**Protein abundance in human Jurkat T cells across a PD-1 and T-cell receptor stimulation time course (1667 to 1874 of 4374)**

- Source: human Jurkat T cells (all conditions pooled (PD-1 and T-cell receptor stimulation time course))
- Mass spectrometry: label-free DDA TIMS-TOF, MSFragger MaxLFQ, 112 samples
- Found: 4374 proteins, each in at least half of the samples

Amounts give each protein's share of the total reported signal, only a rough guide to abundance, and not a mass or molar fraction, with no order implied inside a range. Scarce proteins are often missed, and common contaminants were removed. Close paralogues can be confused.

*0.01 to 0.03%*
- ABHD14B – Putative protein-lysine deacylase ABHD14B [Q96IU4]
- ACACA – Acetyl-CoA carboxylase 1 [Q13085]
- ACAP1 – Arf-GAP with coiled-coil, ANK repeat and PH domain-containing protein 1 [Q15027]
- ACSL3 – Fatty acid CoA ligase Acsl3 [O95573]
- ADK – Adenosine kinase [P55263]
- AGK – Acylglycerol kinase, mitochondrial [Q53H12]
- ALDH5A1 – Succinate-semialdehyde dehydrogenase, mitochondrial [P51649]
- ALDH9A1 – 4-trimethylaminobutyraldehyde dehydrogenase [P49189]
- AP1M1 – AP-1 complex subunit mu-1 [Q9BXS5]
- AP2A1 – AP-2 complex subunit alpha-1 [O95782]
- APIP – Methylthioribulose-1-phosphate dehydratase [Q96GX9]
- APPL1 – DCC-interacting protein 13-alpha [Q9UKG1]
- AQR – RNA helicase aquarius [O60306]
- ARF4 – ADP-ribosylation factor 4 [P18085]
- ARFGEF1 – Brefeldin A-inhibited guanine nucleotide-exchange protein 1 [Q9Y6D6]
- ARMC1 – Armadillo repeat-containing protein 1 [Q9NVT9]
- ARMT1 – Damage-control phosphatase ARMT1 [Q9H993]
- BLVRB – Flavin reductase (NADPH) [P30043]
- BMS1 – Ribosome biogenesis protein BMS1 homolog [Q14692]
- C2orf49 – Ashwin [Q9BVC5]
- CCDC117 – Coiled-coil domain-containing protein 117 [Q8IWD4]
- CCDC97 – Coiled-coil domain-containing protein 97 [Q96F63]
- CDC26 – Anaphase-promoting complex subunit CDC26 [Q8NHZ8]
- CETN2 – Centrin-2 [P41208]
- CHCHD2 – Coiled-coil-helix-coiled-coil-helix domain-containing protein 2 [Q9Y6H1]
- CKS1B – Cyclin-dependent kinases regulatory subunit 1 [P61024]
- CLASP2 – CLIP-associating protein 2 [O75122]
- CLPP – ATP-dependent Clp protease proteolytic subunit, mitochondrial [Q16740]
- COX6C – Cytochrome c oxidase subunit 6C [P09669]
- COX7A2 – Cytochrome c oxidase subunit 7A2, mitochondrial [P14406]
- CPNE3 – Copine-3 [O75131]
- CPT1A – Carnitine O-palmitoyltransferase 1, liver isoform [P50416]
- CRYBG1 – Beta/gamma crystallin domain-containing protein 1 [Q9Y4K1]
- CUL2 – Cullin-2 [Q13617]
- CUX1 – Homeobox protein cut-like 1 [P39880]
- DCK – Deoxycytidine kinase [P27707]
- DHX30 – ATP-dependent RNA helicase DHX30 [Q7L2E3]
- DHX33 – ATP-dependent RNA helicase DHX33 [Q9H6R0]
- DLST – Dihydrolipoyllysine-residue succinyltransferase component of 2-oxoglutarate dehydrogenase complex, mitochondrial [P36957]
- DNAJC9 – DnaJ homolog subfamily C member 9 [Q8WXX5]
- DNM1L – Dynamin-1-like protein [O00429]
- DNPH1 – 5-hydroxymethyl-dUMP N-hydrolase [O43598]
- ENOPH1 – Enolase-phosphatase E1 [Q9UHY7]
- ERI3 – ERI1 exoribonuclease 3 [O43414]
- EXOSC1 – Exosome complex component CSL4 [Q9Y3B2]
- FAM50A – Protein FAM50A [Q14320]
- FN1 – Fibronectin [P02751]
- FOCAD – Focadhesin [Q5VW36]
- GCDH – Glutaryl-CoA dehydrogenase, mitochondrial [Q92947]
- GCLM – Glutamate--cysteine ligase regulatory subunit [P48507]
- GCN1 – Stalled ribosome sensor GCN1 [Q92616]
- GET4 – Golgi to ER traffic protein 4 homolog [Q7L5D6]
- GIMAP4 – GTPase IMAP family member 4 [Q9NUV9]
- GINS2 – DNA replication complex GINS protein PSF2 [Q9Y248]
- GMDS – GDP-mannose 4,6 dehydratase [O60547]
- GNAQ – Guanine nucleotide-binding protein G(q) subunit alpha [P50148]
- GNPAT – Dihydroxyacetone phosphate acyltransferase [O15228]
- GOT2 – Aspartate aminotransferase, mitochondrial [P00505]
- GRIPAP1 – GRIP1-associated protein 1 [Q4V328]
- GSS – Glutathione synthetase [P48637]
- GSTM2 – Glutathione S-transferase Mu 2 [P28161]
- GTF2B – Transcription initiation factor IIB [Q00403]
- GTPBP4 – GTP-binding protein 4 [Q9BZE4]
- HBS1L – HBS1-like protein [Q9Y450]
- HSD17B12 – Very-long-chain 3-oxoacyl-CoA reductase [Q53GQ0]
- HSDL2 – Hydroxysteroid dehydrogenase-like protein 2 [Q6YN16]
- HSF1 – Heat shock factor protein 1 [Q00613]
- HSPA4L – Heat shock 70 kDa protein 4L [O95757]
- IDE – Insulin-degrading enzyme [P14735]
- IFT27 – Intraflagellar transport protein 27 homolog [Q9BW83]
- IMPA1 – Inositol monophosphatase 1 [P29218]
- INTS9 – Integrator complex subunit 9 [Q9NV88]
- IWS1 – Protein IWS1 homolog [Q96ST2]
- KDM3B – Lysine-specific demethylase 3B [Q7LBC6]
- KIF15 – Kinesin-like protein KIF15 [Q9NS87]
- KPNA4 – Importin subunit alpha-3 [O00629]
- LAMTOR1 – Ragulator complex protein LAMTOR1 [Q6IAA8]
- LEO1 – RNA polymerase-associated protein LEO1 [Q8WVC0]
- LIG3 – DNA ligase 3 [P49916]
- LPXN – Leupaxin [O60711]
- LRBA – Lipopolysaccharide-responsive and beige-like anchor protein [P50851]
- LZTFL1 – Leucine zipper transcription factor-like protein 1 [Q9NQ48]
- MAP4K5 – Mitogen-activated protein kinase kinase kinase kinase 5 [Q9Y4K4]
- METAP1 – Methionine aminopeptidase 1 [P53582]
- MIX23 – Protein MIX23 [Q4VC31]
- MLLT11 – Protein AF1q [Q13015]
- MRPL50 – Large ribosomal subunit protein mL50 [Q8N5N7]
- MRPS23 – Small ribosomal subunit protein mS23 [Q9Y3D9]
- MTA3 – Metastasis-associated protein MTA3 [Q9BTC8]
- MTDH – Protein LYRIC [Q86UE4]
- MYCBP – c-Myc-binding protein [Q99417]
- MYEF2 – Myelin expression factor 2 [Q9P2K5]
- NAPG – Gamma-soluble NSF attachment protein [Q99747]
- NDUFA5 – NADH dehydrogenase [ubiquinone] 1 alpha subcomplex subunit 5 [Q16718]
- NDUFS3 – NADH dehydrogenase [ubiquinone] iron-sulfur protein 3, mitochondrial [O75489]
- NDUFV2 – NADH dehydrogenase [ubiquinone] flavoprotein 2, mitochondrial [P19404]
- NIFK – MKI67 FHA domain-interacting nucleolar phosphoprotein [Q9BYG3]
- NIT1 – Deaminated glutathione amidase [Q86X76]
- NKRF – NF-kappa-B-repressing factor [O15226]
- NLE1 – Notchless protein homolog 1 [Q9NVX2]
- NME2P1 – Putative nucleoside diphosphate kinase [O60361]
- NOC2L – Nucleolar complex protein 2 homolog [Q9Y3T9]
- NOP10 – H/ACA ribonucleoprotein complex subunit 3 [Q9NPE3]
- NRDC – Nardilysin [O43847]
- NTPCR – Cancer-related nucleoside-triphosphatase [Q9BSD7]
- NUP210 – Nuclear pore membrane glycoprotein 210 [Q8TEM1]
- NUP214 – Nuclear pore complex protein Nup214 [P35658]
- NUP43 – Nucleoporin Nup43 [Q8NFH3]
- NXF1 – Nuclear RNA export factor 1 [Q9UBU9]
- OSBPL8 – Oxysterol-binding protein-related protein 8 [Q9BZF1]
- PAFAH1B2 – Platelet-activating factor acetylhydrolase IB subunit alpha2 [P68402]
- PDCD1 – Programmed cell death protein 1 [Q15116]
- PDPR – Pyruvate dehydrogenase phosphatase regulatory subunit, mitochondrial [Q8NCN5]
- PDXP – Chronophin [Q96GD0]
- PEX19 – Peroxisomal biogenesis factor 19 [P40855]
- PITRM1 – Presequence protease, mitochondrial [Q5JRX3]
- PLAA – Phospholipase A-2-activating protein [Q9Y263]
- POLA2 – DNA polymerase alpha subunit B [Q14181]
- POLD2 – DNA polymerase delta subunit 2 [P49005]
- POLDIP2 – Polymerase delta-interacting protein 2 [Q9Y2S7]
- POLDIP3 – Polymerase delta-interacting protein 3 [Q9BY77]
- POLR2A – DNA-directed RNA polymerase II subunit RPB1 [P24928]
- POR – NADPH--cytochrome P450 reductase [P16435]
- PPIE – Peptidyl-prolyl cis-trans isomerase E [Q9UNP9]
- PPIL3 – Peptidyl-prolyl cis-trans isomerase-like 3 [Q9H2H8]
- PPIL4 – Peptidyl-prolyl cis-trans isomerase-like 4 [Q8WUA2]
- PPM1A – Protein phosphatase 1A [P35813]
- PPP1R12A – Protein phosphatase 1 regulatory subunit 12A [O14974]
- PPP5C – Serine/threonine-protein phosphatase 5 [P53041]
- PRIM2 – DNA primase large subunit [P49643]
- PRPF18 – Pre-mRNA-splicing factor 18 [Q99633]
- PSMB6 – Proteasome subunit beta type-6 [P28072]
- PSME3IP1 – PSME3-interacting protein [Q9GZU8]
- PTRH2 – Peptidyl-tRNA hydrolase 2, mitochondrial [Q9Y3E5]
- PUM1 – Pumilio homolog 1 [Q14671]
- PUS1 – Pseudouridylate synthase 1 homolog [Q9Y606]
- PWP2 – Periodic tryptophan protein 2 homolog [Q15269]
- RACGAP1 – Rac GTPase-activating protein 1 [Q9H0H5]
- RBM34 – RNA-binding protein 34 [P42696]
- RBM42 – RNA-binding protein 42 [Q9BTD8]
- RIC8A – Chaperone Ric-8A [Q9NPQ8]
- RING1 – E3 ubiquitin-protein ligase RING1 [Q06587]
- RNF214 – RING finger protein 214 [Q8ND24]
- RPE – Ribulose-phosphate 3-epimerase [Q96AT9]
- RPL7L1 – Ribosomal protein uL30-like [Q6DKI1]
- RRP12 – RRP12-like protein [Q5JTH9]
- RRP1B – Ribosomal RNA processing protein 1 homolog B [Q14684]
- RRS1 – Ribosome biogenesis regulatory protein homolog [Q15050]
- SAMM50 – Sorting and assembly machinery component 50 homolog [Q9Y512]
- SASH3 – SAM and SH3 domain-containing protein 3 [O75995]
- SCRN1 – Secernin-1 [Q12765]
- SEC24C – Protein transport protein Sec24C [P53992]
- SEC61A1 – Protein transport protein Sec61 subunit alpha isoform 1 [P61619]
- SF3B4 – Splicing factor 3B subunit 4 [Q15427]
- SH3GLB1 – Endophilin-B1 [Q9Y371]
- SHMT1 – Serine hydroxymethyltransferase, cytosolic [P34896]
- SLC1A5 – Neutral amino acid transporter B(0) [Q15758]
- SLC29A1 – Equilibrative nucleoside transporter 1 [Q99808]
- SLC2A1 – Solute carrier family 2, facilitated glucose transporter member 1 [P11166]
- SLC7A1 – High affinity cationic amino acid transporter 1 [P30825]
- SMARCAD1 – SWI/SNF-related matrix-associated actin-dependent regulator of chromatin subfamily A containing DEAD/H box 1 [Q9H4L7]
- SMARCC2 – SWI/SNF complex subunit SMARCC2 [Q8TAQ2]
- SNW1 – SNW domain-containing protein 1 [Q13573]
- SNX2 – Sorting nexin-2 [O60749]
- SP1 – Transcription factor Sp1 [P08047]
- SPEN – Msx2-interacting protein [Q96T58]
- SRA1 – Steroid receptor RNA activator 1 [Q9HD15]
- SRM – Spermidine synthase [P19623]
- SRP54 – Signal recognition particle subunit SRP54 [P61011]
- STK38L – Serine/threonine-protein kinase 38-like [Q9Y2H1]
- SUCLA2 – Succinate--CoA ligase [ADP-forming] subunit beta, mitochondrial [Q9P2R7]
- SUMO3 – Small ubiquitin-related modifier 3 [P55854]
- SURF4 – Surfeit locus protein 4 [O15260]
- TBC1D15 – TBC1 domain family member 15 [Q8TC07]
- THOC2 – THO complex subunit 2 [Q8NI27]
- THOC6 – THO complex subunit 6 [Q86W42]
- THUMPD1 – THUMP domain-containing protein 1 [Q9NXG2]
- THY1 – Thy-1 membrane glycoprotein [P04216]
- TIA1 – Cytotoxic granule associated RNA binding protein TIA1 [P31483]
- TM9SF2 – Transmembrane 9 superfamily member 2 [Q99805]
- TM9SF3 – Transmembrane 9 superfamily member 3 [Q9HD45]
- TMEM205 – Transmembrane protein 205 [Q6UW68]
- TOLLIP – Toll-interacting protein [Q9H0E2]
- TOR1AIP1 – Torsin-1A-interacting protein 1 [Q5JTV8]
- TPP1 – Tripeptidyl-peptidase 1 [O14773]
- TPRKB – EKC/KEOPS complex subunit TPRKB [Q9Y3C4]
- TRAF3IP3 – TRAF3-interacting JNK-activating modulator [Q9Y228]
- TRAF6 – TNF receptor-associated factor 6 [Q9Y4K3]
- TUBB8 – Tubulin beta-8 chain [Q3ZCM7]
- UBE2G1 – Ubiquitin-conjugating enzyme E2 G1 [P62253]
- UBE2M – NEDD8-conjugating enzyme Ubc12 [P61081]
- UBL4A – Ubiquitin-like protein 4A [P11441]
- UBR7 – Putative E3 ubiquitin-protein ligase UBR7 [Q8N806]
- UBXN4 – UBX domain-containing protein 4 [Q92575]
- UGP2 – UTP--glucose-1-phosphate uridylyltransferase [Q16851]
- USP15 – Ubiquitin carboxyl-terminal hydrolase 15 [Q9Y4E8]
- USP24 – Ubiquitin carboxyl-terminal hydrolase 24 [Q9UPU5]
- USP39 – Ubiquitin carboxyl-terminal hydrolase 39 [Q53GS9]
- USP47 – Ubiquitin carboxyl-terminal hydrolase 47 [Q96K76]
- VASP – Vasodilator-stimulated phosphoprotein [P50552]
- VPS13C – Intermembrane lipid transfer protein VPS13C [Q709C8]
- VPS37B – Vacuolar protein sorting-associated protein 37B [Q9H9H4]
- WBP11 – WW domain-binding protein 11 [Q9Y2W2]
- WDHD1 – WD repeat and HMG-box DNA-binding protein 1 [O75717]
- WDR74 – WD repeat-containing protein 74 [Q6RFH5]
- XAB2 – Pre-mRNA-splicing factor SYF1 [Q9HCS7]
- YTHDF1 – YTH domain-containing family protein 1 [Q9BYJ9]
- ZMYM3 – Zinc finger MYM-type protein 3 [Q14202]